Arabidopsis thaliana At1g26850 (Probable methyltransferase PMT2)

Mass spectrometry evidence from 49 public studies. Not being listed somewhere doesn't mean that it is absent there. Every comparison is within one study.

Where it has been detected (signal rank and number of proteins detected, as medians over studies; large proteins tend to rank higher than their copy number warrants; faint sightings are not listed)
• leaf epidermis: #700 of 3700 (1 study)
• leaf epidermis (Arabidopsis thaliana with Fusarium graminearum): #740 of 3600 (1 study)
• mature pollen: #820 of 3700 (1 study)
• cell suspension culture: #980 of 4800 (1 study)
• root: #1200 of 6600 (5 studies, 770 to 2200)
• leaf: #1300 of 3100 (5 studies, 900 to 1500)
• rosette: #1500 of 3800 (3 studies, 640 to 2500)
• seedling: #1600 of 4300 (13 studies, middle half 1200 to 2100)
• cultured cells: #1600 of 3500 (3 studies, 1300 to 2300)
• shoot: #1800 of 4400 (5 studies, 1300 to 3100)
• embryo: #1300 of 1900 (1 study)
• seed: #3200 of 7800 (1 study)
• whole plant: #2600 of 4600 (5 studies, 1400 to 3000)

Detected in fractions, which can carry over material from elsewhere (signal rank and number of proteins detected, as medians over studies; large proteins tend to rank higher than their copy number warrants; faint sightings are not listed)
• root, plasma membrane: #120 of 4800 (1 study)
• hypocotyl, membranes: #190 of 910 (1 study)
• inflorescence, nuclei-enriched extract: #470 of 3200 (1 study)
• seed, monosomes: #690 of 6300 (1 study)
• leaf, membranes: #470 of 2000 (2 studies, 330 to 610)
• seed, polysomes: #860 of 5300 (1 study)
• cultured cells, clathrin-coated vesicles: #900 of 3400 (1 study)
• chloroplasts: #940 of 3700 (1 study)

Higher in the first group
• dry seeds of Arabidopsis thaliana | YFP-AFP2 overexpression vs dwa1 dwa2 double mutant, both in dwa1 dwa2 background | quantified only in YFP-AFP2 dwa1 dwa2 (n=3)
• seeds of Arabidopsis thaliana accession Col-0 | imbibed (48 h) vs freshly harvested seeds, polysomal fraction | 3.7-fold (n=3)
• 6-day-old Arabidopsis thaliana Col-0 seedlings | lincomycin vs untreated, in Col-0 | 1.7-fold (n=3)

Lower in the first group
• leaves of 28-day-old Arabidopsis thaliana plants | pNHP2 line vs wild type | 1.6-fold (n=3)
• seeds of Arabidopsis thaliana accession Cvi-0 | imbibed (48 h) vs after-ripened seeds, monosomal fraction | 2.3-fold (n=3)
• seeds of Arabidopsis thaliana accession Cvi-0 vs seeds of Arabidopsis thaliana accession Col-0 | Cvi-0 vs Col-0, imbibed seeds, monosomal fraction | 2.7-fold (n=3)
• seeds of Arabidopsis thaliana accession Cvi-0 vs seeds of Arabidopsis thaliana accession Col-0 | Cvi-0 vs Col-0, imbibed seeds, polysomal fraction | 5.4-fold (n=3)
• Arabidopsis thaliana plants | carbon starvation vs control with carbon, in atg5 knockout | 3-fold (n=4)
• Arabidopsis thaliana plants | nitrogen starvation vs control with nitrogen, in atg5 knockout | 2-fold (n=4)
• Arabidopsis thaliana plants | carbon starvation vs control with carbon, in atg7 knockout | 2-fold (n=4)
• Arabidopsis thaliana plants | carbon starvation vs control with carbon, in atg8 nine-gene mutant | 2-fold (n=4)

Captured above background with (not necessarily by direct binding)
• click-enriched newly synthesized proteins from Arabidopsis thaliana seedlings | AHA-labelled click enrichment vs no-AHA control | 4.1-fold (n=4)